**Proteome changes in immortalized mouse macrophages after cytosolic delivery of Kdo2-lipid A [1-210 of 420]**

Immortalized mouse bone-marrow-derived macrophages were transfected with a low dose (1 ng/mL) of Kdo2-lipid A using a lipid transfection reagent. They were harvested 24 hours later and compared with unstimulated cells. Transfection places lipid A in the cytosol, where caspase-11 binds it directly and can trigger the non-canonical inflammasome independently of TLR4.

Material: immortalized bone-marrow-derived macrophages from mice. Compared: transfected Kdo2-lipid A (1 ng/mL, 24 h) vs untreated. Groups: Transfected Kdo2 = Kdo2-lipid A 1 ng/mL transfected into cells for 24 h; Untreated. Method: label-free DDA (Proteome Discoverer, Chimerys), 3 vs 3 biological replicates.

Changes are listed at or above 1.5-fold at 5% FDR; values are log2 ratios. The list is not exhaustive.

Of 4140 proteins tested, 218 were higher and 202 lower in “Transfected Kdo2” than in “Untreated”.

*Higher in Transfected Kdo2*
- Serum amyloid A-3 protein (Saa3) [P04918]	+5.2
- Terminal nucleotidyltransferase 4B (Tent4b) [Q68ED3]	+4.9
- HCLS1-associated protein X-1 (Hax1) [O35387]	+3.5
- COX assembly mitochondrial protein 2 homolog (Cmc2) [Q8K199]	+3.4
- Arginine and glutamate-rich protein 1 (Arglu1) [Q3UL36]	+3.3
- Docking protein 3 (Dok3) [Q9QZK7]	+3.0
- BLOC-2 complex member HPS3 (Hps3) [Q91VB4]	+2.9
- Immunity-related GTPase family M protein 3 (Igtp) [Q9DCE9]	+2.9
- Ubiquitin-conjugating enzyme E2 D2 (Ube2d2) [P62838]	+2.8
- Cis-aconitate decarboxylase (Acod1) [P54987]	+2.8
- tRNA (guanine-N(7)-)-methyltransferase (Mettl1) [Q9Z120]	+2.8
- Protein S100-A6 (S100a6) [P14069]	+2.7
- RNA polymerase II elongation factor ELL (Ell) [O08856]	+2.6
- Proline-rich AKT1 substrate 1 (Akt1s1) [Q9D1F4]	+2.5
- Proteasomal ubiquitin receptor ADRM1 (Adrm1) [Q9JKV1]	+2.5
- Pyrin and HIN domain-containing protein 1 (Pyhin1) [Q8BV49]	+2.3
- Immunity-related GTPase family Q protein (Irgq) [Q8VIM9]	+2.3
- Cap-specific mRNA (nucleoside-2'-O-)-methyltransferase 1 (Cmtr1) [Q9DBC3]	+2.2
- Antiviral innate immune response effector IFIT1 (Ifit1) [Q64282]	+2.2
- rRNA-processing protein FCF1 homolog (Fcf1) [Q9CTH6]	+2.2
- RB1-inducible coiled-coil protein 1 (Rb1cc1) [Q9ESK9]	+2.1
- Transforming growth factor-beta receptor-associated protein 1 (Tgfbrap1) [Q3UR70]	+2.1
- Golgi integral membrane protein 4 (Golim4) [Q8BXA1]	+2.1
- Spliceosome-associated protein CWC15 homolog (Cwc15) [Q9JHS9]	+2.1
- Prothymosin alpha (Ptma) [P26350]	+2.1
- Thymidylate kinase (Dtymk) [P97930]	+2.0
- CCAAT/enhancer-binding protein beta (Cebpb) [P28033]	+2.0
- Pre-mRNA-processing factor 17 (Cdc40) [Q9DC48]	+2.0
- Large ribosomal subunit protein eL29 (Rpl29) [P47915]	+1.9
- Adenylate kinase isoenzyme 6 (Ak6) [Q8VCP8]	+1.9
- Protein diaphanous homolog 2 (Diaph2) [O70566]	+1.9
- Protein DPCD (Dpcd) [Q8BPA8]	+1.9
- Interferon-stimulated gene 20 kDa protein (Isg20) [Q9JL16]	+1.9
- Glutaredoxin-1 (Glrx) [Q9QUH0]	+1.9
- E3 ubiquitin-protein ligase RNF14 (Rnf14) [Q9JI90]	+1.9
- Differentially expressed in FDCP 6 (Def6) [Q8C2K1]	+1.8
- Macrophage migration inhibitory factor (Mif) [P34884]	+1.8
- NF-kappa-B inhibitor-interacting Ras-like protein 2 (Nkiras2) [Q9CR56]	+1.8
- Coronin-2A (Coro2a) [Q8C0P5]	+1.7
- Tapasin (Tapbp) [Q9R233]	+1.7
- Mitochondrial import inner membrane translocase subunit Tim29 (Timm29) [Q8BGX2]	+1.7
- Interferon-induced protein with tetratricopeptide repeats 2 (Ifit2) [Q64112]	+1.7
- Cullin-4B (Cul4b) [A2A432]	+1.7
- BTB/POZ domain-containing adapter for CUL3-mediated RhoA degradation protein 3 (Kctd10) [Q922M3]	+1.6
- Tricarboxylate transport protein, mitochondrial (Slc25a1) [Q8JZU2]	+1.6
- Dynactin subunit 4 (Dctn4) [Q8CBY8]	+1.6
- Ras-related protein Rab-24 (Rab24) [P35290]	+1.6
- Microtubule-associated protein 4 (Map4) [P27546]	+1.5
- Phosphoglycerate kinase 2 (Pgk2) [P09041]	+1.5
- Large ribosomal subunit protein uL24 (Rpl26) [P61255]	+1.5
- Proteasome subunit beta type-7 (Psmb7) [P70195]	+1.5
- Sialoadhesin (Siglec1) [Q62230]	+1.5
- Neudesin (Nenf) [Q9CQ45]	+1.5
- ADP-ribosylation factor 5 (Arf5) [P84084]	+1.5
- NADH dehydrogenase [ubiquinone] 1 alpha subcomplex subunit 10, mitochondrial (Ndufa10) [Q99LC3]	+1.4
- Protein PRRC2C (Prrc2c) [Q3TLH4]	+1.4
- Inhibitor of nuclear factor kappa-B kinase subunit epsilon (Ikbke) [Q9R0T8]	+1.4
- 2'-5'-oligoadenylate synthase-like protein 1 (Oasl1) [Q8VI94]	+1.4
- UMP-CMP kinase 2, mitochondrial (Cmpk2) [Q3U5Q7]	+1.4
- Large ribosomal subunit protein P1 (Rplp1) [P47955]	+1.4
- ATPase family AAA domain-containing protein 3A (Atad3a) [Q925I1]	+1.4
- Ubiquitin carboxyl-terminal hydrolase isozyme L1 (Uchl1) [Q9R0P9]	+1.4
- Ubiquitin carboxyl-terminal hydrolase 36 (Usp36) [B1AQJ2]	+1.4
- TBC1 domain family member 1 (Tbc1d1) [Q60949]	+1.3
- Superoxide dismutase [Mn], mitochondrial (Sod2) [P09671]	+1.3
- DENN domain-containing protein 4B (Dennd4b) [Q3U1Y4]	+1.3
- Proteasome activator complex subunit 4 (Psme4) [Q5SSW2]	+1.3
- Phosphatidylinositol 3,4,5-trisphosphate-dependent Rac exchanger 1 protein (Prex1) [Q69ZK0]	+1.3
- F-box only protein 22 (Fbxo22) [Q78JE5]	+1.3
- EH domain-containing protein 1 (Ehd1) [Q9WVK4]	+1.2
- Gamma-glutamylcyclotransferase (Ggct) [Q9D7X8]	+1.2
- Methionine synthase (Mtr) [A6H5Y3]	+1.2
- TRIO and F-actin-binding protein (Triobp) [Q99KW3]	+1.2
- Ubiquitin-like protein ISG15 (Isg15) [Q64339]	+1.2
- Lipoma-preferred partner homolog (Lpp) [Q8BFW7]	+1.2
- Kinesin light chain 2 (Klc2) [O88448]	+1.2
- Probable ATP-dependent RNA helicase DDX10 (Ddx10) [Q80Y44]	+1.2
- Oxysterol-binding protein-related protein 11 (Osbpl11) [Q8CI95]	+1.2
- YLP motif-containing protein 1 (Ylpm1) [Q9R0I7]	+1.2
- Interferon-induced helicase C domain-containing protein 1 (Ifih1) [Q8R5F7]	+1.2
- Sorting nexin-18 (Snx18) [Q91ZR2]	+1.1
- CCR4-NOT transcription complex subunit 11 (Cnot11) [Q9CWN7]	+1.1
- Cystathionine gamma-lyase (Cth) [Q8VCN5]	+1.1
- AP-3 complex subunit sigma-1 (Ap3s1) [Q9DCR2]	+1.1
- NACHT, LRR and PYD domains-containing protein 3 (Nlrp3) [Q8R4B8]	+1.1
- Proto-oncogene c-Rel (Rel) [P15307]	+1.1
- Sterile alpha motif domain-containing protein 9-like (Samd9l) [Q69Z37]	+1.1
- Arginase-1 (Arg1) [Q61176]	+1.1
- Mixed lineage kinase domain-like protein (Mlkl) [Q9D2Y4]	+1.1
- Clathrin light chain B (Cltb) [Q6IRU5]	+1.1
- Casein kinase I isoform gamma-1 (Csnk1g1) [Q8BTH8]	+1.1
- NAD kinase (Nadk) [P58058]	+1.1
- Serine/threonine-protein kinase 10 (Stk10) [O55098]	+1.1
- Long-chain-fatty-acid--CoA ligase 1 (Acsl1) [P41216]	+1.1
- Small COPII coat GTPase SAR1A (Sar1a) [P36536]	+1.1
- MICAL-like protein 2 (Micall2) [Q3TN34]	+1.1

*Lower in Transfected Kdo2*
- RNA-binding protein 5 (Rbm5) [Q91YE7]	-3.2
- Translation factor Guf1, mitochondrial (Guf1) [Q8C3X4]	-2.8
- Medium-chain acyl-CoA ligase ACSF2, mitochondrial (Acsf2) [Q8VCW8]	-2.8
- Vesicular integral-membrane protein VIP36 (Lman2) [Q9DBH5]	-2.6
- WD repeat and FYVE domain-containing protein 2 (Wdfy2) [Q8BUB4]	-2.6
- DNA polymerase alpha catalytic subunit (Pola1) [P33609]	-2.6
- Mannose-6-phosphate isomerase (Mpi) [Q924M7]	-2.6
- tRNA methyltransferase 10 homolog C (Trmt10c) [Q3UFY8]	-2.5
- Cytosolic 5'-nucleotidase 3A (Nt5c3a) [Q9D020]	-2.5
- Interferon-activable protein 205-A (Ifi205a) [Q8CGE8]	-2.5
- Protein EVI2B (Evi2b) [Q8VD58]	-2.4
- Mitochondrial import receptor subunit TOM22 homolog (Tomm22) [Q9CPQ3]	-2.4
- Acyl-coenzyme A thioesterase 8 (Acot8) [P58137]	-2.4
- T-lymphocyte surface antigen Ly-9 (Ly9) [Q01965]	-2.3
- Electrogenic aspartate/glutamate antiporter SLC25A12, mitochondrial (Slc25a12) [Q8BH59]	-2.1
- Guanine nucleotide-binding protein G(I)/G(S)/G(O) subunit gamma-2 (Gng2) [P63213]	-2.1
- Cytochrome c oxidase subunit 6C (Cox6c) [Q9CPQ1]	-2.1
- Catenin alpha-1 (Ctnna1) [P26231]	-2.1
- Anaphase-promoting complex subunit 1 (Anapc1) [P53995]	-2.0
- RNA-binding protein 38 (Rbm38) [Q62176]	-1.9
- PAX3- and PAX7-binding protein 1 (Paxbp1) [P58501]	-1.9
- ADP-ribosylation factor-binding protein GGA3 (Gga3) [Q8BMI3]	-1.9
- Nucleolar complex protein 3 homolog (Noc3l) [Q8VI84]	-1.9
- PCNA-associated factor (Pclaf) [Q9CQX4]	-1.9
- Arfaptin-2 (Arfip2) [Q8K221]	-1.8
- Histone-lysine N-methyltransferase SETDB1 (Setdb1) [O88974]	-1.8
- Extracellular sulfatase Sulf-2 (Sulf2) [Q8CFG0]	-1.8
- TAF6-like RNA polymerase II p300/CBP-associated factor-associated factor 65 kDa subunit 6L (Taf6l) [Q8R2K4]	-1.8
- BRCA2-interacting transcriptional repressor EMSY (Emsy) [Q8BMB0]	-1.8
- Protein LYRIC (Mtdh) [Q80WJ7]	-1.8
- General transcription factor 3C polypeptide 4 (Gtf3c4) [Q8BMQ2]	-1.8
- Disco-interacting protein 2 homolog A (Dip2a) [Q8BWT5]	-1.7
- Protein O-glucosyltransferase 2 (Poglut2) [Q9JHP7]	-1.7
- Protein canopy homolog 4 (Cnpy4) [Q8BQ47]	-1.7
- Mitochondrial intermembrane space import and assembly protein 40 (Chchd4) [Q8VEA4]	-1.7
- Methylated-DNA--protein-cysteine methyltransferase (Mgmt) [P26187]	-1.7
- Interferon regulatory factor 2-binding protein 1 (Irf2bp1) [Q8R3Y8]	-1.7
- Leucine-rich repeat-containing protein 58 (Lrrc58) [Q3UGP9]	-1.6
- G1/S-specific cyclin-D1 (Ccnd1) [P25322]	-1.6
- 3'-5' exoribonuclease 1 (Eri1) [Q7TMF2]	-1.6
- Spindlin-1 (Spin1) [Q61142]	-1.6
- Programmed cell death protein 4 (Pdcd4) [Q61823]	-1.6
- C-type lectin domain family 10 member A (Clec10a) [P49300]	-1.5
- PCI domain-containing protein 2 (Pcid2) [Q8BFV2]	-1.5
- FYVE, RhoGEF and PH domain-containing protein 2 (Fgd2) [Q8BY35]	-1.5
- Neuropilin-2 (Nrp2) [O35375]	-1.5
- RNA polymerase II-associated protein 1 (Rpap1) [Q80TE0]	-1.5
- Protein deacetylase HDAC6 (Hdac6) [Q9Z2V5]	-1.4
- Stimulator of interferon genes protein (Sting1) [Q3TBT3]	-1.4
- Urokinase-type plasminogen activator (Plau) [P06869]	-1.4
- WD repeat-containing protein 48 (Wdr48) [Q8BH57]	-1.4
- SRA stem-loop-interacting RNA-binding protein, mitochondrial (Slirp) [Q9D8T7]	-1.4
- Lysine-specific demethylase 5C (Kdm5c) [P41230]	-1.4
- Kinesin-like protein KIF16B (Kif16b) [B1AVY7]	-1.4
- High affinity immunoglobulin gamma Fc receptor I (Fcgr1) [P26151]	-1.4
- Integrin alpha-6 (Itga6) [Q61739]	-1.4
- D-aminoacyl-tRNA deacylase 2 (Dtd2) [Q8BHA3]	-1.4
- Neutral amino acid transporter B(0) (Slc1a5) [P51912]	-1.4
- Nuclear ubiquitous casein and cyclin-dependent kinase substrate 1 (Nucks1) [Q80XU3]	-1.4
- LYR motif-containing protein 9 (Lyrm9) [Q3UN90]	-1.4
- NADPH:adrenodoxin oxidoreductase, mitochondrial (Fdxr) [Q61578]	-1.3
- RNA-binding protein 7 (Rbm7) [Q9CQT2]	-1.3
- Cadherin EGF LAG seven-pass G-type receptor 3 (Celsr3) [Q91ZI0]	-1.3
- 2-iminobutanoate/2-iminopropanoate deaminase (Rida) [P52760]	-1.3
- Anaphase-promoting complex subunit 7 (Anapc7) [Q9WVM3]	-1.3
- Transmembrane emp24 domain-containing protein 9 (Tmed9) [Q99KF1]	-1.3
- N-acetylneuraminate lyase (Npl) [Q9DCJ9]	-1.3
- Cleavage and polyadenylation specificity factor subunit 4 (Cpsf4) [Q8BQZ5]	-1.3
- Protein CMSS1 (Cmss1) [Q9CZT6]	-1.3
- Large ribosomal subunit protein uL14m (Mrpl14) [Q9D1I6]	-1.3
- [F-actin]-monooxygenase MICAL1 (Mical1) [Q8VDP3]	-1.2
- ERO1-like protein beta (Ero1b) [Q8R2E9]	-1.2
- WD repeat and HMG-box DNA-binding protein 1 (Wdhd1) [P59328]	-1.2
- CapZ-interacting protein (Rcsd1) [Q3UZA1]	-1.2
- Complement C1q subcomponent subunit C (C1qc) [Q02105]	-1.2
- Wings apart-like protein homolog (Wapl) [Q65Z40]	-1.2
- Nonsense-mediated mRNA decay factor SMG9 (Smg9) [Q9DB90]	-1.2
- Calcium/calmodulin-dependent protein kinase type II subunit gamma (Camk2g) [Q923T9]	-1.2
- Tudor-interacting repair regulator protein (Nudt16l1) [Q8VHN8]	-1.2
- Serine hydrolase RBBP9 (Rbbp9) [O88851]	-1.2
- Acyl-coenzyme A thioesterase 13 (Acot13) [Q9CQR4]	-1.2
- DNA polymerase delta subunit 3 (Pold3) [Q9EQ28]	-1.2
- Protein FAM32A (Fam32a) [Q9CR80]	-1.2
- Transforming acidic coiled-coil-containing protein 1 (Tacc1) [Q6Y685]	-1.2
- Trafficking protein particle complex subunit 10 (Trappc10) [Q3TLI0]	-1.2
- Tudor domain-containing protein 3 (Tdrd3) [Q91W18]	-1.2
- Survival of motor neuron-related-splicing factor 30 (Smndc1) [Q8BGT7]	-1.1
- Monocarboxylate transporter 1 (Slc16a1) [P53986]	-1.1
- Nucleolar protein 8 (Nol8) [Q3UHX0]	-1.1
- ATP-binding cassette sub-family D member 3 (Abcd3) [P55096]	-1.1
- DNA fragmentation factor subunit alpha (Dffa) [O54786]	-1.1
- Poly(A) polymerase alpha (Papola) [Q61183]	-1.1
- Ribonucleoside-diphosphate reductase subunit M2 (Rrm2) [P11157]	-1.1
- Bromodomain-containing protein 3 (Brd3) [Q8K2F0]	-1.1
- Transient receptor potential cation channel subfamily V member 2 (Trpv2) [Q9WTR1]	-1.1
- Protein PALS2 (Pals2) [Q9JLB0]	-1.1

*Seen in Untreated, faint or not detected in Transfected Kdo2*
- KH homology domain-containing protein 4 (Khdc4) [Q3TCX3]	3/3 replicates
- 15-hydroxyprostaglandin dehydrogenase [NAD(+)] (Hpgd) [Q8VCC1]	3/3 replicates
- E3 ubiquitin-protein ligase TRIM35 (Trim35) [Q8C006]	3/3 replicates
- Rho GTPase-activating protein 31 (Arhgap31) [A6X8Z5]	3/3 replicates
- DDB1- and CUL4-associated factor 8 (Dcaf8) [Q8N7N5]	3/3 replicates
- Vesicle-associated membrane protein 4 (Vamp4) [O70480]	3/3 replicates
- Migration and invasion enhancer 1 (Mien1) [Q9CQ86]	3/3 replicates
- Tyrosyl-DNA phosphodiesterase 2 (Tdp2) [Q9JJX7]	3/3 replicates
- Interleukin-1 receptor-associated kinase-like 2 (Irak2) [Q8CFA1]	3/3 replicates
- TP53-regulated inhibitor of apoptosis 1 (Triap1) [Q9D8Z2]	3/3 replicates
- Tetratricopeptide repeat protein 9C (Ttc9c) [Q810A3]	3/3 replicates
- Protein cereblon (Crbn) [Q8C7D2]	3/3 replicates
- Transcription factor E2F4 (E2f4) [Q8R0K9]	3/3 replicates
- Histone-lysine N-methyltransferase NSD2 (Nsd2) [Q8BVE8]	3/3 replicates
- H(+)/Cl(-) exchange transporter 7 (Clcn7) [O70496]	3/3 replicates
- Synaptogyrin-1 (Syngr1) [O55100]	3/3 replicates
- Eukaryotic translation initiation factor 4E-binding protein 2 (Eif4ebp2) [P70445]	3/3 replicates
- Multivesicular body subunit 12A (Mvb12a) [Q78HU3]	3/3 replicates

Inflammation-associated proteins such as Acod1, serum amyloid A3, C/EBPβ, heme oxygenase-1 and the immunity-related GTPases Igtp and Irgq increase, while STING decreases. Because no mock-transfected cells were included, effects of the transfection reagent itself cannot be separated from those of the lipid. Some TLR4 engagement by lipid that stays outside the cell also cannot be ruled out.